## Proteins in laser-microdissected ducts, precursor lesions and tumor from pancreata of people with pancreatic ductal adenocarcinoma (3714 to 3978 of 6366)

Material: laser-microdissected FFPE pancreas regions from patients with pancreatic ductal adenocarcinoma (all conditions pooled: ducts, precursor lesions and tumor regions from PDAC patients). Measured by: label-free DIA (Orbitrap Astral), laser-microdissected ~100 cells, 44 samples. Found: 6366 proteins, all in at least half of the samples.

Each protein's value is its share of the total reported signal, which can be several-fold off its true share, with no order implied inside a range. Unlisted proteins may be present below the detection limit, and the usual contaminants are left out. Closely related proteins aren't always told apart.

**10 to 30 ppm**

| gene | accession | protein |
| --- | --- | --- |
| ABCC8 | Q09428 | ATP-binding cassette sub-family C member 8 |
| ACAD8 | Q9UKU7 | Isobutyryl-CoA dehydrogenase, mitochondrial |
| ACSL4 | O60488 | Long-chain-fatty-acid--CoA ligase 4 |
| ACTBL2 | Q562R1 | Beta-actin-like protein 2 |
| ACTR10 | Q9NZ32 | Actin-related protein 10 |
| ADO | Q96SZ5 | 2-aminoethanethiol dioxygenase |
| AGK | Q53H12 | Acylglycerol kinase, mitochondrial |
| AKAP8 | O43823 | A-kinase anchor protein 8 |
| AKTIP | Q9H8T0 | AKT-interacting protein |
| ALG13 | Q9NP73 | UDP-N-acetylglucosamine transferase subunit ALG13 |
| ANO10 | Q9NW15 | Anoctamin-10 |
| AP1S1 | P61966 | AP-1 complex subunit sigma-1A |
| ARAP1 | Q96P48 | Arf-GAP with Rho-GAP domain, ANK repeat and PH domain-containing protein 1 |
| ARFGEF2 | Q9Y6D5 | Brefeldin A-inhibited guanine nucleotide-exchange protein 2 |
| ARHGEF10 | O15013 | Rho guanine nucleotide exchange factor 10 |
| ARHGEF10L | Q9HCE6 | Rho guanine nucleotide exchange factor 10-like protein |
| ARHGEF6 | Q15052 | Rho guanine nucleotide exchange factor 6 |
| ARMC8 | Q8IUR7 | Armadillo repeat-containing protein 8 |
| ARPP19 | P56211 | cAMP-regulated phosphoprotein 19 |
| BCAP29 | Q9UHQ4 | B-cell receptor-associated protein 29 |
| BCL10 | O95999 | B-cell lymphoma/leukemia 10 |
| BCL2L15 | Q5TBC7 | Bcl-2-like protein 15 |
| BCR | P11274 | Breakpoint cluster region protein |
| BECN1 | Q14457 | Beclin-1 |
| BIN1 | O00499 | Myc box-dependent-interacting protein 1 |
| BMI1 | P35226 | Polycomb complex protein BMI-1 |
| BRK1 | Q8WUW1 | Protein BRICK1 |
| BSDC1 | Q9NW68 | BSD domain-containing protein 1 |
| BST2 | Q10589 | Bone marrow stromal antigen 2 |
| C2CD5 | Q86YS7 | C2 domain-containing protein 5 |
| C8G | P07360 | Complement component C8 gamma chain |
| CARMIL1 | Q5VZK9 | F-actin-uncapping protein LRRC16A |
| CASP6 | P55212 | Caspase-6 |
| CCDC127 | Q96BQ5 | Coiled-coil domain-containing protein 127 |
| CCDC90B | Q9GZT6 | Coiled-coil domain-containing protein 90B, mitochondrial |
| CCDC9B | Q6ZUT6 | Coiled-coil domain-containing protein 9B |
| CD14 | P08571 | Monocyte differentiation antigen CD14 |
| CDC40 | O60508 | Pre-mRNA-processing factor 17 |
| CDC42EP4 | Q9H3Q1 | Cdc42 effector protein 4 |
| CEBPZ | Q03701 | CCAAT/enhancer-binding protein zeta |
| CEMIP2 | Q9UHN6 | Cell surface hyaluronidase CEMIP2 |
| CEP131 | Q9UPN4 | Centrosomal protein of 131 kDa |
| CEP170B | Q9Y4F5 | Centrosomal protein of 170 kDa protein B |
| CFDP1 | Q9UEE9 | Craniofacial development protein 1 |
| CFL2 | Q9Y281 | Cofilin-2 |
| CHD2 | O14647 | Chromodomain-helicase-DNA-binding protein 2 |
| CLASRP | Q8N2M8 | CLK4-associating serine/arginine rich protein |
| CLPB | Q9H078 | Mitochondrial disaggregase |
| CLPX | O76031 | ATP-dependent clpX-like chaperone, mitochondrial |
| CLSTN1 | O94985 | Calsyntenin-1 |
| CLYBL | Q8N0X4 | Citramalyl-CoA lyase, mitochondrial |
| CNPY4 | Q8N129 | Protein canopy homolog 4 |
| COL21A1 | Q96P44 | Collagen alpha-1(XXI) chain |
| COMMD10 | Q9Y6G5 | COMM domain-containing protein 10 |
| COMMD3 | Q9UBI1 | COMM domain-containing protein 3 |
| CPVL | Q9H3G5 | Probable serine carboxypeptidase CPVL |
| CRELD1 | Q96HD1 | Protein disulfide isomerase CRELD1 |
| CTTNBP2NL | Q9P2B4 | CTTNBP2 N-terminal-like protein |
| CUL4A | Q13619 | Cullin-4A |
| DAB2 | P98082 | Disabled homolog 2 |
| DAP3 | P51398 | Small ribosomal subunit protein mS29 |
| DCK | P27707 | Deoxycytidine kinase |
| DIP2A | Q14689 | Disco-interacting protein 2 homolog A |
| DMAP1 | Q9NPF5 | DNA methyltransferase 1-associated protein 1 |
| DNAJB2 | P25686 | DnaJ homolog subfamily B member 2 |
| DNAJC19 | Q96DA6 | Mitochondrial import inner membrane translocase subunit TIM14 |
| DOHH | Q9BU89 | Deoxyhypusine hydroxylase |
| DPF2 | Q92785 | Zinc finger protein ubi-d4 |
| EFR3A | Q14156 | Protein EFR3 homolog A |
| ELMO3 | Q96BJ8 | Engulfment and cell motility protein 3 |
| ENDOG | Q14249 | Endonuclease G, mitochondrial |
| EPS8L1 | Q8TE68 | Epidermal growth factor receptor kinase substrate 8-like protein 1 |
| ERC1 | Q8IUD2 | ELKS/Rab6-interacting/CAST family member 1 |
| ESRP2 | Q9H6T0 | Epithelial splicing regulatory protein 2 |
| EXOSC5 | Q9NQT4 | Exosome complex component RRP46 |
| F2 | P00734 | Prothrombin |
| FAAH | O00519 | Fatty-acid amide hydrolase 1 |
| FABP1 | P07148 | Fatty acid-binding protein, liver |
| FAM114A1 | Q8IWE2 | Protein NOXP20 |
| FAM98A | Q8NCA5 | Protein FAM98A |
| FAT1 | Q14517 | Protocadherin Fat 1 |
| FBLN5 | Q9UBX5 | Fibulin-5 |
| FBXL8 | Q96CD0 | F-box/LRR-repeat protein 8 |
| FBXO2 | Q9UK22 | F-box only protein 2 |
| FDX1 | P10109 | Adrenodoxin, mitochondrial |
| FNDC3A | Q9Y2H6 | Fibronectin type-III domain-containing protein 3A |
| FNDC3B | Q53EP0 | Fibronectin type III domain-containing protein 3B |
| FRMD8 | Q9BZ67 | FERM domain-containing protein 8 |
| FRYL | O94915 | Protein furry homolog-like |
| FTO | Q9C0B1 | Alpha-ketoglutarate-dependent dioxygenase FTO |
| GALNT12 | Q8IXK2 | Polypeptide N-acetylgalactosaminyltransferase 12 |
| GCC2 | Q8IWJ2 | GRIP and coiled-coil domain-containing protein 2 |
| GIMAP4 | Q9NUV9 | GTPase IMAP family member 4 |
| GMFG | O60234 | Glia maturation factor gamma |
| GOLPH3 | Q9H4A6 | Golgi phosphoprotein 3 |
| GSK3B | P49841 | Glycogen synthase kinase-3 beta |
| GSTZ1 | O43708 | Maleylacetoacetate isomerase |
| GTF3C1 | Q12789 | General transcription factor 3C polypeptide 1 |
| GTF3C4 | Q9UKN8 | General transcription factor 3C polypeptide 4 |
| HDAC6 | Q9UBN7 | Protein deacetylase HDAC6 |
| HEATR3 | Q7Z4Q2 | HEAT repeat-containing protein 3 |
| HELLS | Q9NRZ9 | Lymphoid-specific helicase |
| HELZ2 | Q9BYK8 | 3'-5' exoribonuclease HELZ2 |
| HIP1 | O00291 | Huntingtin-interacting protein 1 |
| IFIT5 | Q13325 | Interferon-induced protein with tetratricopeptide repeats 5 |
| IGFBP2 | P18065 | Insulin-like growth factor-binding protein 2 |
| IMP4 | Q96G21 | U3 small nucleolar ribonucleoprotein protein IMP4 |
| ISG15 | P05161 | Ubiquitin-like protein ISG15 |
| ISLR | O14498 | Immunoglobulin superfamily containing leucine-rich repeat protein |
| ITCH | Q96J02 | E3 ubiquitin-protein ligase Itchy homolog |
| JMJD6 | Q6NYC1 | Bifunctional arginine demethylase and lysyl-hydroxylase JMJD6 |
| KDELR3 | O43731 | ER lumen protein-retaining receptor 3 |
| KDM2A | Q9Y2K7 | Lysine-specific demethylase 2A |
| KEAP1 | Q14145 | Kelch-like ECH-associated protein 1 |
| KIAA1671 | Q9BY89 | Uncharacterized protein KIAA1671 |
| KLC2 | Q9H0B6 | Kinesin light chain 2 |
| KYAT3 | Q6YP21 | Kynurenine--oxoglutarate transaminase 3 |
| LANCL2 | Q9NS86 | LanC-like protein 2 |
| LDAH | Q9H6V9 | Lipid droplet-associated hydrolase |
| LDLR | P01130 | Low-density lipoprotein receptor |
| LMF1 | Q96S06 | Lipase maturation factor 1 |
| LOX | P28300 | Protein-lysine 6-oxidase |
| LPCAT3 | Q6P1A2 | Lysophospholipid acyltransferase 5 |
| LPGAT1 | Q92604 | Acyl-CoA:lysophosphatidylglycerol acyltransferase 1 |
| LTBP4 | Q8N2S1 | Latent-transforming growth factor beta-binding protein 4 |
| MADD | Q8WXG6 | MAP kinase-activating death domain protein |
| MAGI1 | Q96QZ7 | Membrane-associated guanylate kinase, WW and PDZ domain-containing protein 1 |
| MBD2 | Q9UBB5 | Methyl-CpG-binding domain protein 2 |
| MCAM | P43121 | Cell surface glycoprotein MUC18 |
| MDN1 | Q9NU22 | Midasin |
| MEAF6 | Q9HAF1 | Chromatin modification-related protein MEAF6 |
| MICALL2 | Q8IY33 | MICAL-like protein 2 |
| MKI67 | P46013 | Proliferation marker protein Ki-67 |
| MMP7 | P09237 | Matrilysin |
| MOB3A | Q96BX8 | MOB kinase activator 3A |
| MORF4L2 | Q15014 | Mortality factor 4-like protein 2 |
| MROH1 | Q8NDA8 | Maestro heat-like repeat-containing protein family member 1 |
| MRPL28 | Q13084 | Large ribosomal subunit protein bL28m |
| MRPL45 | Q9BRJ2 | Large ribosomal subunit protein mL45 |
| MRPL9 | Q9BYD2 | Large ribosomal subunit protein bL9m |
| MRPS18B | Q9Y676 | Small ribosomal subunit protein mS40 |
| MRPS22 | P82650 | Small ribosomal subunit protein mS22 |
| MRPS33 | Q9Y291 | Small ribosomal subunit protein mS33 |
| MSTO1 | Q9BUK6 | Protein misato homolog 1 |
| MTIF2 | P46199 | Translation initiation factor IF-2, mitochondrial |
| MTPAP | Q9NVV4 | Poly(A) RNA polymerase, mitochondrial |
| MTX1 | Q13505 | Metaxin-1 |
| MVB12A | Q96EY5 | Multivesicular body subunit 12A |
| MVK | Q03426 | Mevalonate kinase |
| NAA10 | P41227 | N-alpha-acetyltransferase 10 |
| NAAA | Q02083 | N-acylethanolamine-hydrolyzing acid amidase |
| NAGLU | P54802 | Alpha-N-acetylglucosaminidase |
| NCCRP1 | Q6ZVX7 | F-box only protein 50 |
| NFS1 | Q9Y697 | Cysteine desulfurase |
| NMI | Q13287 | N-myc-interactor |
| NUB1 | Q9Y5A7 | NEDD8 ultimate buster 1 |
| NUBP2 | Q9Y5Y2 | Cytosolic Fe-S cluster assembly factor NUBP2 |
| NUP188 | Q5SRE5 | Nucleoporin NUP188 |
| ODR4 | Q5SWX8 | Protein odr-4 homolog |
| OXA1L | Q15070 | Mitochondrial inner membrane protein OXA1L |
| OXSM | Q9NWU1 | 3-oxoacyl-[acyl-carrier-protein] synthase, mitochondrial |
| P3H3 | Q8IVL6 | Prolyl 3-hydroxylase 3 |
| PALM | O75781 | Paralemmin-1 |
| PARP12 | Q9H0J9 | Protein mono-ADP-ribosyltransferase PARP12 |
| PARVB | Q9HBI1 | Beta-parvin |
| PCIF1 | Q9H4Z3 | mRNA (2'-O-methyladenosine-N(6)-)-methyltransferase |
| PCM1 | Q15154 | Pericentriolar material 1 protein |
| PELO | Q9BRX2 | Protein pelota homolog |
| PEX19 | P40855 | Peroxisomal biogenesis factor 19 |
| PEX6 | Q13608 | Peroxisomal ATPase PEX6 |
| PFKFB2 | O60825 | 6-phosphofructo-2-kinase/fructose-2,6-bisphosphatase 2 |
| PHAX | Q9H814 | Phosphorylated adapter RNA export protein |
| PHF6 | Q8IWS0 | PHD finger protein 6 |
| PLA2G4A | P47712 | Cytosolic phospholipase A2 |
| PODN | Q7Z5L7 | Podocan |
| POFUT2 | Q9Y2G5 | GDP-fucose protein O-fucosyltransferase 2 |
| POLG | P54098 | DNA polymerase subunit gamma-1 |
| POLR1A | O95602 | DNA-directed RNA polymerase I subunit RPA1 |
| POTEJ | P0CG39 | POTE ankyrin domain family member J |
| PPAN | Q9NQ55 | Suppressor of SWI4 1 homolog |
| PPAT | Q06203 | Amidophosphoribosyltransferase |
| PPFIA1 | Q13136 | Liprin-alpha-1 |
| PPOX | P50336 | Protoporphyrinogen oxidase |
| PPP2R5A | Q15172 | Serine/threonine-protein phosphatase 2A 56 kDa regulatory subunit alpha isoform |
| PPP2R5E | Q16537 | Serine/threonine-protein phosphatase 2A 56 kDa regulatory subunit epsilon isoform |
| PRKACA | P17612 | cAMP-dependent protein kinase catalytic subunit alpha |
| PRKRA | O75569 | Interferon-inducible double-stranded RNA-dependent protein kinase activator A |
| PRPF39 | Q86UA1 | Pre-mRNA-processing factor 39 |
| QSOX2 | Q6ZRP7 | Sulfhydryl oxidase 2 |
| RABGAP1 | Q9Y3P9 | Rab GTPase-activating protein 1 |
| RAP2C | Q9Y3L5 | Ras-related protein Rap-2c |
| RBM33 | Q96EV2 | RNA-binding protein 33 |
| REPS1 | Q96D71 | RalBP1-associated Eps domain-containing protein 1 |
| REPS2 | Q8NFH8 | RalBP1-associated Eps domain-containing protein 2 |
| RGS10 | O43665 | Regulator of G-protein signaling 10 |
| RHOC | P08134 | Rho-related GTP-binding protein RhoC |
| RIOX1 | Q9H6W3 | Ribosomal oxygenase 1 |
| RIPK1 | Q13546 | Receptor-interacting serine/threonine-protein kinase 1 |
| RNASEH2A | O75792 | Ribonuclease H2 subunit A |
| RPAP3 | Q9H6T3 | RNA polymerase II-associated protein 3 |
| RPL7L1 | Q6DKI1 | Ribosomal protein uL30-like |
| RPTOR | Q8N122 | Regulatory-associated protein of mTOR |
| RRAGC | Q9HB90 | Ras-related GTP-binding protein C |
| SAP130 | Q9H0E3 | Histone deacetylase complex subunit SAP130 |
| SCAF8 | Q9UPN6 | SR-related and CTD-associated factor 8 |
| SELENOO | Q9BVL4 | Protein adenylyltransferase SelO, mitochondrial |
| SETD2 | Q9BYW2 | Histone-lysine N-methyltransferase SETD2 |
| SETD3 | Q86TU7 | Actin-histidine N-methyltransferase |
| SIPA1 | Q96FS4 | Signal-induced proliferation-associated protein 1 |
| SIPA1L3 | O60292 | Signal-induced proliferation-associated 1-like protein 3 |
| SLAIN2 | Q9P270 | SLAIN motif-containing protein 2 |
| SLC30A1 | Q9Y6M5 | Proton-coupled zinc antiporter SLC30A1 |
| SLC35F6 | Q8N357 | Solute carrier family 35 member F6 |
| SLC38A10 | Q9HBR0 | Solute carrier family 38 member 10 |
| SLMAP | Q14BN4 | Sarcolemmal membrane-associated protein |
| SMAP | O00193 | Small acidic protein |
| SMG9 | Q9H0W8 | Nonsense-mediated mRNA decay factor SMG9 |
| SMPD4 | Q9NXE4 | Sphingomyelin phosphodiesterase 4 |
| SNF8 | Q96H20 | Vacuolar-sorting protein SNF8 |
| SNRNP27 | Q8WVK2 | U4/U6.U5 small nuclear ribonucleoprotein 27 kDa protein |
| STX10 | O60499 | Syntaxin-10 |
| SUOX | P51687 | Sulfite oxidase, mitochondrial |
| TANK | Q92844 | TRAF family member-associated NF-kappa-B activator |
| TBC1D22A | Q8WUA7 | TBC1 domain family member 22A |
| TBCE | Q15813 | Tubulin-specific chaperone E |
| TBXAS1 | P24557 | Thromboxane-A synthase |
| TC2N | Q8N9U0 | Tandem C2 domains nuclear protein |
| TGFB1I1 | O43294 | Transforming growth factor beta-1-induced transcript 1 protein |
| THOC3 | Q96J01 | THO complex subunit 3 |
| TLE3 | Q04726 | Transducin-like enhancer protein 3 |
| TMEM192 | Q8IY95 | Transmembrane protein 192 |
| TMEM245 | Q9H330 | Transmembrane protein 245 |
| TPRKB | Q9Y3C4 | EKC/KEOPS complex subunit TPRKB |
| TRIM26 | Q12899 | Tripartite motif-containing protein 26 |
| TRIM3 | O75382 | Tripartite motif-containing protein 3 |
| TRRAP | Q9Y4A5 | Transformation/transcription domain-associated protein |
| TSC22D4 | Q9Y3Q8 | TSC22 domain family protein 4 |
| TSFM | P43897 | Elongation factor Ts, mitochondrial |
| TSNAX | Q99598 | Translin-associated protein X |
| TUSC3 | Q13454 | Dolichyl-diphosphooligosaccharide--protein glycosyltransferase subunit TUSC3 |
| UBAC2 | Q8NBM4 | Ubiquitin-associated domain-containing protein 2 |
| UBE2Q1 | Q7Z7E8 | Ubiquitin-conjugating enzyme E2 Q1 |
| UBE2Z | Q9H832 | Ubiquitin-conjugating enzyme E2 Z |
| UBR1 | Q8IWV7 | E3 ubiquitin-protein ligase UBR1 |
| UBR5 | O95071 | E3 ubiquitin-protein ligase UBR5 |
| UPF2 | Q9HAU5 | Regulator of nonsense transcripts 2 |
| URB1 | O60287 | Nucleolar pre-ribosomal-associated protein 1 |
| USP25 | Q9UHP3 | Ubiquitin carboxyl-terminal hydrolase 25 |
| VPS13A | Q96RL7 | Intermembrane lipid transfer protein VPS13A |
| VPS37C | A5D8V6 | Vacuolar protein sorting-associated protein 37C |
| VPS52 | Q8N1B4 | Vacuolar protein sorting-associated protein 52 homolog |
| VPS53 | Q5VIR6 | Vacuolar protein sorting-associated protein 53 homolog |
| WASHC2C | Q9Y4E1 | WASH complex subunit 2C |
| WDR5 | P61964 | WD repeat-containing protein 5 |
| WDR70 | Q9NW82 | WD repeat-containing protein 70 |
| XIAP | P98170 | E3 ubiquitin-protein ligase XIAP |
| XPC | Q01831 | DNA repair protein complementing XP-C cells |
| YIPF5 | Q969M3 | Protein YIPF5 |
| YIPF6 | Q96EC8 | Protein YIPF6 |
| ZC3H11A | O75152 | Zinc finger CCCH domain-containing protein 11A |
| ZHX2 | Q9Y6X8 | Zinc fingers and homeoboxes protein 2 |
| ZNF598 | Q86UK7 | E3 ubiquitin-protein ligase ZNF598 |
| ZNRF2 | Q8NHG8 | E3 ubiquitin-protein ligase ZNRF2 |
| ZWILCH | Q9H900 | Protein zwilch homolog |
| ZZEF1 | O43149 | Zinc finger ZZ-type and EF-hand domain-containing protein 1 |